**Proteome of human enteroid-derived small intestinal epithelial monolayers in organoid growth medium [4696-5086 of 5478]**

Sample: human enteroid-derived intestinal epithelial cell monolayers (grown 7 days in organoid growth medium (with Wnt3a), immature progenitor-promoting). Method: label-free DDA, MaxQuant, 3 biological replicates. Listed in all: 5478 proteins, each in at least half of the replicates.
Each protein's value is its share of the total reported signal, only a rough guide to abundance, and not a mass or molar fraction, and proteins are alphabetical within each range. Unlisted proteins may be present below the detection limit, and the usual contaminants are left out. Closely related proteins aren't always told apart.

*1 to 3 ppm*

| gene | name |
| --- | --- |
| A1BG | Alpha-1B-glycoprotein |
| AAMDC | Mth938 domain-containing protein |
| ABCG2 | Broad substrate specificity ATP-binding cassette transporter ABCG2 |
| ABHD3 | Phospholipase ABHD3 |
| ABO | Histo-blood group ABO system transferase |
| ACBD4 | Acyl-CoA-binding domain-containing protein 4 |
| ACOX2 | Peroxisomal acyl-coenzyme A oxidase 2 |
| ACTA2/ACTG2 | Actin, aortic smooth muscle |
| ADAM17 | Disintegrin and metalloproteinase domain-containing protein 17 |
| AGMAT | Guanidino acid hydrolase, mitochondrial |
| AGO1 | Protein argonaute-1 |
| ALDOB | Fructose-bisphosphate aldolase B |
| ALG3 | Dol-P-Man:Man(5)GlcNAc(2)-PP-Dol alpha-1,3-mannosyltransferase |
| ALG8 | Dolichyl pyrophosphate Glc1Man9GlcNAc2 alpha-1,3-glucosyltransferase |
| ALPK3 | Alpha-protein kinase 3 |
| ANAPC5 | Anaphase-promoting complex subunit 5 |
| ANGPTL4 | Angiopoietin-related protein 4 |
| ANKRD17 | Ankyrin repeat domain-containing protein 17 |
| ANKS6 | Ankyrin repeat and SAM domain-containing protein 6 |
| AOC3 | Amine oxidase [copper-containing] 3 |
| AP3M2 | AP-3 complex subunit mu-2 |
| AP4B1 | AP-4 complex subunit beta-1 |
| AP5M1 | AP-5 complex subunit mu-1 |
| AQP1 | Aquaporin-1 |
| ARAF | Serine/threonine-protein kinase A-Raf |
| ARG2 | Arginase-2, mitochondrial |
| ARHGAP26 | Rho GTPase-activating protein 26 |
| ARHGAP45 | Rho GTPase-activating protein 45 |
| ARIH1 | E3 ubiquitin-protein ligase ARIH1 |
| ARIH2 | E3 ubiquitin-protein ligase ARIH2 |
| ARRB2 | Beta-arrestin-2 |
| ATP9A | Probable phospholipid-transporting ATPase IIA |
| ATRN | Attractin |
| AVEN | Cell death regulator Aven |
| BCL3 | B-cell lymphoma 3 protein |
| BECN1 | Beclin-1 |
| BICD2 | Protein bicaudal D homolog 2 |
| BLOC1S5 | Biogenesis of lysosome-related organelles complex 1 subunit 5 |
| BOK | Bcl-2-related ovarian killer protein |
| BRAT1 | Integrator complex assembly factor BRAT1 |
| BUD23 | 18S rRNA (guanine-N(7))-methyltransferase |
| C1GALT1C1 | C1GALT1-specific chaperone 1 |
| C3 | Complement C3 |
| C6orf120 | UPF0669 protein C6orf120 |
| C6orf47 | Uncharacterized protein C6orf47 |
| CAMKK2 | Calcium/calmodulin-dependent protein kinase kinase 2 |
| CBFB | Core-binding factor subunit beta |
| CBR3 | Carbonyl reductase [NADPH] 3 |
| CCDC9 | Coiled-coil domain containing 9 |
| CCNL1 | Cyclin-L1 |
| CD2BP2 | CD2 antigen cytoplasmic tail-binding protein 2 |
| CD68 | Macrosialin |
| CDK12 | Cyclin-dependent kinase 12 |
| CDKN2AIPNL | CDKN2AIP N-terminal-like protein |
| CGNL1 | Cingulin-like protein 1 |
| CHAC2 | Glutathione-specific gamma-glutamylcyclotransferase 2 |
| CHPF2 | Chondroitin sulfate glucuronyltransferase |
| CHST5 | Carbohydrate sulfotransferase 5 |
| CHTOP | Chromatin target of PRMT1 protein |
| CIAO2A | Cytosolic iron-sulfur assembly component 2A |
| CIAO3 | Cytosolic iron-sulfur assembly component 3 |
| CLN6 | Ceroid-lipofuscinosis neuronal protein 6 |
| CNST | Consortin |
| COMMD10 | COMM domain-containing protein 10 |
| CSNK1G3 | Casein kinase I isoform gamma-3 |
| CXorf38 | Uncharacterized protein CXorf38 |
| CYB5R4 | Cytochrome b5 reductase 4 |
| CYP2J2 | Cytochrome P450 2J2 |
| DAAM1 | Disheveled-associated activator of morphogenesis 1 |
| DBR1 | Lariat debranching enzyme |
| DCAF11 | DDB1- and CUL4-associated factor 11 |
| DDC | Aromatic-L-amino-acid decarboxylase |
| DDHD2 | Triacylglycerol hydrolase DDHD2 |
| DDX10 | Probable ATP-dependent RNA helicase DDX10 |
| DDX20 | Probable ATP-dependent RNA helicase DDX20 |
| DDX52 | Probable ATP-dependent RNA helicase DDX52 |
| DENND6A | Protein DENND6A |
| DES | Desmin |
| DHRS13 | Dehydrogenase/reductase SDR family member 13 |
| DHX57 | Putative ATP-dependent RNA helicase DHX57 |
| DIMT1 | Dimethyladenosine transferase |
| DMAC2L | ATP synthase subunit s, mitochondrial |
| DMAP1 | DNA methyltransferase 1-associated protein 1 |
| DMXL2 | DmX-like protein 2 |
| DNTTIP2 | Deoxynucleotidyltransferase terminal-interacting protein 2 |
| DOCK8 | Dedicator of cytokinesis protein 8 |
| DPP8 | Dipeptidyl peptidase 8 |
| DRAM2 | DNA damage-regulated autophagy modulator protein 2 |
| DTNB | Dystrobrevin beta |
| DTX2 | Probable E3 ubiquitin-protein ligase DTX2 |
| EHD2 | EH domain-containing protein 2 |
| EIF2AK4 | eIF-2-alpha kinase GCN2 |
| ERCC2 | General transcription and DNA repair factor IIH helicase subunit XPD |
| ERCC4 | DNA repair endonuclease XPF |
| ERCC5 | DNA excision repair protein ERCC-5 |
| EXT2 | Exostosin-2 |
| FAM13A | Protein FAM13A |
| FAM177A1 | Protein FAM177A1 |
| FAM83E | Protein FAM83E |
| FAM83G | Protein FAM83G |
| FGD6 | FYVE, RhoGEF and PH domain-containing protein 6 |
| FKBP11 | Peptidyl-prolyl cis-trans isomerase FKBP11 |
| FLYWCH2/FLYWCH1 | FLYWCH family member 2 |
| FRMD3 | FERM domain-containing protein 3 |
| FYTTD1 | UAP56-interacting factor |
| GALNT10 | Polypeptide N-acetylgalactosaminyltransferase 10 |
| GANC | Neutral alpha-glucosidase C |
| GATB | Glutamyl-tRNA(Gln) amidotransferase subunit B, mitochondrial |
| GDE1 | Glycerophosphodiester phosphodiesterase 1 |
| GK/GK3 | Glycerol kinase |
| GMEB2 | Glucocorticoid modulatory element-binding protein 2 |
| GNL2 | Nucleolar GTP-binding protein 2 |
| GPKOW | G-patch domain and KOW motifs-containing protein |
| GPN1 | GPN-loop GTPase 1 |
| GRK6 | G protein-coupled receptor kinase 6 |
| GRN | Progranulin |
| GYG1 | Glycogenin-1 |
| HAAO | 3-hydroxyanthranilate 3,4-dioxygenase |
| HAUS6 | HAUS augmin-like complex subunit 6 |
| HDDC2 | 5'-deoxynucleotidase HDDC2 |
| HELZ2 | 3'-5' exoribonuclease HELZ2 |
| HERC2 | E3 ubiquitin-protein ligase HERC2 |
| HIKESHI | Protein Hikeshi |
| HLTF | Helicase-like transcription factor |
| HPGD | 15-hydroxyprostaglandin dehydrogenase [NAD(+)] |
| HPS1 | BLOC-3 complex member HPS1 |
| HPS3 | BLOC-2 complex member HPS3 |
| HYCC2 | Hyccin 2 |
| ICA1 | Islet cell autoantigen 1 |
| ICMT | Protein-S-isoprenylcysteine O-methyltransferase |
| IFRD2 | Interferon-related developmental regulator 2 |
| IGSF3 | Immunoglobulin superfamily member 3 |
| INPP5K | Inositol polyphosphate 5-phosphatase K |
| INSR | Insulin receptor |
| INTS6 | Integrator complex subunit 6 |
| INTS7 | Integrator complex subunit 7 |
| IPO13 | Importin-13 |
| ISY1 | Pre-mRNA-splicing factor ISY1 homolog |
| ITM2C | Integral membrane protein 2C |
| KCTD3 | BTB/POZ domain-containing protein KCTD3 |
| KCTD9 | BTB/POZ domain-containing protein KCTD9 |
| KDM5B | Lysine-specific demethylase 5B |
| KLF5 | Krueppel-like factor 5 |
| KNTC1 | Kinetochore-associated protein 1 |
| LARP4 | La-related protein 4 |
| LETMD1 | LETM1 domain-containing protein 1 |
| LGALS8 | Galectin-8 |
| LIG4 | DNA ligase 4 |
| LIPH | Lipase member H |
| LMBR1 | Limb region 1 protein homolog |
| LPIN3 | Phosphatidate phosphatase LPIN3 |
| LRCH3 | DISP complex protein LRCH3 |
| LRP10 | Low-density lipoprotein receptor-related protein 10 |
| LYRM4 | LYR motif-containing protein 4 |
| LZTS2 | Leucine zipper putative tumor suppressor 2 |
| MACO1 | Macoilin |
| MAGED4 | Melanoma-associated antigen D4 |
| MAK16 | Protein MAK16 homolog |
| MALSU1 | Mitochondrial assembly of ribosomal large subunit protein 1 |
| MAP2 | Microtubule-associated protein 2 |
| MAP7D1 | MAP7 domain-containing protein 1 |
| MAPK8 | Mitogen-activated protein kinase 8 |
| MAU2 | MAU2 chromatid cohesion factor homolog |
| MBLAC2 | Acyl-coenzyme A thioesterase MBLAC2 |
| MCEE | Methylmalonyl-CoA epimerase, mitochondrial |
| MED15 | Mediator of RNA polymerase II transcription subunit 15 |
| MED20 | Mediator of RNA polymerase II transcription subunit 20 |
| MEPCE | 7SK snRNA methylphosphate capping enzyme |
| MEST | Mesoderm-specific transcript homolog protein |
| METTL16 | RNA N(6)-adenosine-methyltransferase METTL16 |
| METTL17 | Ribosome assembly protein METTL17, mitochondrial |
| METTL26 | Methyltransferase-like 26 |
| MFN2 | Mitofusin-2 |
| MGAT2 | Alpha-1,6-mannosyl-glycoprotein 2-beta-N-acetylglucosaminyltransferase |
| MIOS | GATOR2 complex protein MIOS |
| MKRN2 | E3 ubiquitin-protein ligase makorin-2 |
| MLX | Max-like protein X |
| MOCS1 | Molybdenum cofactor biosynthesis protein 1 |
| MPHOSPH6 | M-phase phosphoprotein 6 |
| MPHOSPH8 | M-phase phosphoprotein 8 |
| MPP1 | 55 kDa erythrocyte membrane protein |
| MRPL24 | Large ribosomal subunit protein uL24m |
| MRPL52 | Large ribosomal subunit protein mL52 |
| MRPS18C | Small ribosomal subunit protein bS18m |
| MRPS21 | Small ribosomal subunit protein bS21m |
| MSTO1 | Protein misato homolog 1 |
| MT-CYB | Cytochrome b |
| MTA1 | Metastasis-associated protein MTA1 |
| MTMR10 | Myotubularin-related protein 10 |
| MTR | Methionine synthase |
| MUC2 | Mucin-2 |
| MYCBP2 | E3 ubiquitin-protein ligase MYCBP2 |
| NBN | Nibrin |
| NCBP3 | Nuclear cap-binding protein subunit 3 |
| NCDN | Neurochondrin |
| NCK1 | SH2/SH3 adapter protein NCK1 |
| NCKAP1L | Nck-associated protein 1-like |
| NDOR1 | NADPH-dependent diflavin oxidoreductase 1 |
| NECTIN1 | Nectin-1 |
| NEPRO | Nucleolus and neural progenitor protein |
| NEU1 | Sialidase-1 |
| NFATC2 | Nuclear factor of activated T-cells, cytoplasmic 2 |
| NFATC2IP | NFATC2-interacting protein |
| NGLY1 | Peptide-N(4)-(N-acetyl-beta-glucosaminyl)asparagine amidase |
| NIPA1 | Magnesium transporter NIPA1 |
| NKRF | NF-kappa-B-repressing factor |
| NLE1 | Notchless protein homolog 1 |
| NMNAT3 | Nicotinamide/nicotinic acid mononucleotide adenylyltransferase 3 |
| NOM1 | Nucleolar MIF4G domain-containing protein 1 |
| NPC1L1 | NPC1-like intracellular cholesterol transporter 1 |
| NPTN | Neuroplastin |
| NT5E | 5'-nucleotidase |
| NUP35 | Nucleoporin NUP35 |
| OGFOD3 | 2-oxoglutarate and iron-dependent oxygenase domain-containing protein 3 |
| OTUD4 | OTU domain-containing protein 4 |
| PAG1 | Phosphoprotein associated with glycosphingolipid-enriched microdomains 1 |
| PAK1IP1 | p21-activated protein kinase-interacting protein 1 |
| PAN2 | PAN2-PAN3 deadenylation complex catalytic subunit PAN2 |
| PARG | Poly(ADP-ribose) glycohydrolase |
| PARL | Presenilin-associated rhomboid-like protein, mitochondrial |
| PARS2 | Probable proline--tRNA ligase, mitochondrial |
| PCIF1 | mRNA (2'-O-methyladenosine-N(6)-)-methyltransferase |
| PCM1 | Pericentriolar material 1 protein |
| PDE6D | Retinal rod rhodopsin-sensitive cGMP 3',5'-cyclic phosphodiesterase subunit delta |
| PDE8A | High affinity cAMP-specific and IBMX-insensitive 3',5'-cyclic phosphodiesterase 8A |
| PDSS2 | All trans-polyprenyl-diphosphate synthase PDSS2 |
| PFKFB3 | 6-phosphofructo-2-kinase/fructose-2,6-bisphosphatase 3 |
| PHACTR2 | Phosphatase and actin regulator 2 |
| PHRF1 | PHD and RING finger domain-containing protein 1 |
| PIGQ | Phosphatidylinositol N-acetylglucosaminyltransferase subunit Q |
| PLA2G12A | Group XIIA secretory phospholipase A2 |
| PLAUR | Urokinase plasminogen activator surface receptor |
| PNISR | Arginine/serine-rich protein PNISR |
| POLR1B | DNA-directed RNA polymerase I subunit RPA2 |
| POLR3D | DNA-directed RNA polymerase III subunit RPC4 |
| POM121 | Nuclear envelope pore membrane protein POM 121 |
| POMGNT2 | Protein O-linked-mannose beta-1,4-N-acetylglucosaminyltransferase 2 |
| PPFIBP1 | Liprin-beta-1 |
| PPP1R11 | E3 ubiquitin-protein ligase PPP1R11 |
| PPP1R37 | Protein phosphatase 1 regulatory subunit 37 |
| PPP1R9A | Neurabin-1 |
| PPP1R9B | Neurabin-2 |
| PPP3CB | Serine/threonine-protein phosphatase 2B catalytic subunit beta isoform |
| PRKAB2 | 5'-AMP-activated protein kinase subunit beta-2 |
| PRORP | Mitochondrial ribonuclease P catalytic subunit |
| PRRC2A | Protein PRRC2A |
| PRSS23 | Serine protease 23 |
| PSTPIP2 | Proline-serine-threonine phosphatase-interacting protein 2 |
| PTDSS2 | Phosphatidylserine synthase 2 |
| PTPN2 | Tyrosine-protein phosphatase non-receptor type 2 |
| PTS | 6-pyruvoyl tetrahydrobiopterin synthase |
| PUM2 | Pumilio homolog 2 |
| PYROXD1 | Pyridine nucleotide-disulfide oxidoreductase domain-containing protein 1 |
| QTRT2 | Queuine tRNA-ribosyltransferase accessory subunit 2 |
| RAB11FIP4 | Rab11 family-interacting protein 4 |
| RAB12 | Ras-related protein Rab-12 |
| RAB3IP | Rab-3A-interacting protein |
| RAB43 | Ras-related protein Rab-43 |
| RABGAP1L | Rab GTPase-activating protein 1-like |
| RAI1 | Retinoic acid-induced protein 1 |
| RALGPS2 | Ras-specific guanine nucleotide-releasing factor RalGPS2 |
| RANBP6 | Ran-binding protein 6 |
| RBBP6 | E3 ubiquitin-protein ligase RBBP6 |
| RBCK1 | RanBP-type and C3HC4-type zinc finger-containing protein 1 |
| RCC1L | RCC1-like G exchanging factor-like protein |
| RCCD1 | RCC1 domain-containing protein 1 |
| RCE1 | CAAX prenyl protease 2 |
| REPS2 | RalBP1-associated Eps domain-containing protein 2 |
| RHOBTB3 | Rho-related BTB domain-containing protein 3 |
| RIT1 | GTP-binding protein Rit1 |
| RNF181 | E3 ubiquitin-protein ligase RNF181 |
| RNF214 | RING finger protein 214 |
| RNPEPL1 | Aminopeptidase RNPEPL1 |
| RPP25L | Ribonuclease P protein subunit p25-like protein |
| RPP38 | Ribonuclease P protein subunit p38 |
| RPRD1A | Regulation of nuclear pre-mRNA domain-containing protein 1A |
| RPS6KB2 | Ribosomal protein S6 kinase beta-2 |
| RSF1 | Remodeling and spacing factor 1 |
| RTN4IP1 | NAD(P)H oxidoreductase RTN4IP1, mitochondrial |
| RUNDC1 | RUN domain-containing protein 1 |
| RUSF1 | RUS family member 1 |
| RXRA/RXRG | Retinoic acid receptor RXR-alpha |
| SCAF11 | Protein SCAF11 |
| SCAF8 | SR-related and CTD-associated factor 8 |
| SCO2 | Protein SCO2 homolog, mitochondrial |
| SELENOS | Selenoprotein S |
| SERINC1 | Serine incorporator 1 |
| SERPINA3 | Alpha-1-antichymotrypsin |
| SFSWAP | Splicing factor, suppressor of white-apricot homolog |
| SFT2D3 | Vesicle transport protein SFT2C |
| SH2D3A | SH2 domain-containing protein 3A |
| SH3RF1 | E3 ubiquitin-protein ligase SH3RF1 |
| SLAIN2 | SLAIN motif-containing protein 2 |
| SLC15A1 | Solute carrier family 15 member 1 |
| SLC15A4 | Solute carrier family 15 member 4 |
| SLC1A4 | Neutral amino acid transporter A |
| SLC25A25 | Mitochondrial adenyl nucleotide antiporter SLC25A25 |
| SLC2A6 | Solute carrier family 2, facilitated glucose transporter member 6 |
| SLC35A2 | UDP-galactose translocator |
| SLC35E1 | Solute carrier family 35 member E1 |
| SLC4A1AP | Kanadaptin |
| SLC66A3 | Solute carrier family 66 member 3 |
| SLC7A5 | Large neutral amino acids transporter small subunit 1 |
| SMAP2 | Stromal membrane-associated protein 2 |
| SMARCA1 | SWI/SNF-related matrix-associated actin-dependent regulator of chromatin subfamily A member 1 |
| SMARCA2 | SWI/SNF-related matrix-associated actin-dependent regulator of chromatin subfamily A member 2 |
| SMG8 | Nonsense-mediated mRNA decay factor SMG8 |
| SMN1 | Survival motor neuron protein |
| SMYD3 | Histone-lysine N-methyltransferase SMYD3 |
| SOWAHC | Ankyrin repeat domain-containing protein SOWAHC |
| SOX9 | Transcription factor SOX-9 |
| SP1 | Transcription factor Sp1 |
| SPATA20 | Spermatogenesis-associated protein 20 |
| SRBD1 | S1 RNA-binding domain-containing protein 1 |
| STX10 | Syntaxin-10 |
| STXBP5 | Syntaxin-binding protein 5 |
| STXBP6 | Syntaxin-binding protein 6 |
| SULT1C2 | Sulfotransferase 1C2 |
| SYNGR2 | Synaptogyrin-2 |
| SYNJ2 | Synaptojanin-2 |
| SYVN1 | E3 ubiquitin-protein ligase synoviolin |
| TAF1L/TAF1 | Transcription initiation factor TFIID subunit 1-like |
| TAF2 | Transcription initiation factor TFIID subunit 2 |
| TAF6L | TAF6-like RNA polymerase II p300/CBP-associated factor-associated factor 65 kDa subunit 6L |
| TAOK1 | Serine/threonine-protein kinase TAO1 |
| TASOR | Protein TASOR |
| TBC1D2 | TBC1 domain family member 2A |
| TBC1D2B | TBC1 domain family member 2B |
| TDRKH | Tudor and KH domain-containing protein |
| TERF2 | Telomeric repeat-binding factor 2 |
| TFIP11 | Tuftelin-interacting protein 11 |
| TGFBRAP1 | Transforming growth factor-beta receptor-associated protein 1 |
| THAP12 | 52 kDa repressor of the inhibitor of the protein kinase |
| THUMPD3 | tRNA (guanine(6)-N(2))-methyltransferase THUMP3 |
| TIMM22 | Mitochondrial import inner membrane translocase subunit Tim22 |
| TLE3 | Transducin-like enhancer protein 3 |
| TMA16 | Translation machinery-associated protein 16 |
| TMEM14C | Transmembrane protein 14C |
| TMEM19 | Transmembrane protein 19 |
| TMEM201 | Transmembrane protein 201 |
| TMEM209 | Transmembrane protein 209 |
| TMEM222 | Transmembrane protein 222 |
| TMEM260 | Protein O-mannosyl-transferase TMEM260 |
| TMEM59 | Transmembrane protein 59 |
| TMEM63B | Mechanosensitive cation channel TMEM63B |
| TNFRSF21 | Tumor necrosis factor receptor superfamily member 21 |
| TOR1B | Torsin-1B |
| TOX4 | TOX high mobility group box family member 4 |
| TP53BP2 | Apoptosis-stimulating of p53 protein 2 |
| TRAF2 | TNF receptor-associated factor 2 |
| TRAPPC1 | Trafficking protein particle complex subunit 1 |
| TRAPPC2B/TRAPPC2 | Trafficking protein particle complex subunit 2B |
| TRAPPC2L | Trafficking protein particle complex subunit 2-like protein |
| TREX1 | Three-prime repair exonuclease 1 |
| TSC1 | Hamartin |
| TSEN34 | tRNA-splicing endonuclease subunit Sen34 |
| TTI1 | TELO2-interacting protein 1 homolog |
| TUBGCP6 | Gamma-tubulin complex component 6 |
| UBE2E1/UBE2E3 | Ubiquitin-conjugating enzyme E2 E1 |
| UBE2G2 | Ubiquitin-conjugating enzyme E2 G2 |
| UBL4A | Ubiquitin-like protein 4A |
| UBP1 | Upstream-binding protein 1 |
| UBR7 | Putative E3 ubiquitin-protein ligase UBR7 |
| UGCG | Ceramide glucosyltransferase |
| URB1 | Nucleolar pre-ribosomal-associated protein 1 |
| URI1 | Unconventional prefoldin RPB5 interactor 1 |
| URM1 | Ubiquitin-related modifier 1 |
| USE1 | Vesicle transport protein USE1 |
| UXT | Protein UXT |
| VMA22 | Vacuolar ATPase assembly protein VMA22 |
| WASHC2A | WASH complex subunit 2A |
| WDR33 | pre-mRNA 3' end processing protein WDR33 |
| WDR54 | WD repeat-containing protein 54 |
| WDR6 | tRNA (34-2'-O)-methyltransferase regulator WDR6 |
| WDR7 | WD repeat-containing protein 7 |
| WDTC1 | WD and tetratricopeptide repeats protein 1 |
| WWP1 | NEDD4-like E3 ubiquitin-protein ligase WWP1 |
| ZBTB4 | Zinc finger and BTB domain-containing protein 4 |
| ZBTB8OS | Protein archease |
| ZC3HC1 | Zinc finger C3HC-type protein 1 |
| ZER1 | Protein zer-1 homolog |
| ZFYVE19 | Abscission/NoCut checkpoint regulator |
| ZFYVE27 | Protrudin |
| ZG16 | Zymogen granule membrane protein 16 |
| ZKSCAN1 | Zinc finger protein with KRAB and SCAN domains 1 |
| ZMYND8 | MYND-type zinc finger-containing chromatin reader ZMYND8 |
| ZNF622 | Cytoplasmic 60S subunit biogenesis factor ZNF622 |
| ZNF687 | Zinc finger protein 687 |
| ZNF706 | Zinc finger protein 706 |
| ZWILCH | Protein zwilch homolog |
| ZYG11B | Protein zyg-11 homolog B |